Glutamine--fructose-6-phosphate aminotransferase [isomerizing] (glmS), Pyrococcus furiosus

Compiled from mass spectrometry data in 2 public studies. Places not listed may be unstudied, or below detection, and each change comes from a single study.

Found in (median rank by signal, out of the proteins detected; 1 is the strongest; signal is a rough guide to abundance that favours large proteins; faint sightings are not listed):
- cultured cells | #310 of 780 (2 studies, 290 to 340)

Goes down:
- severe heat shock (2 h) vs control, in Pyrococcus furiosus DSM 3638 cells: 1.5× (n=2)
- severe heat shock (3 h) vs control, in Pyrococcus furiosus DSM 3638 cells: 1.6× (n=2)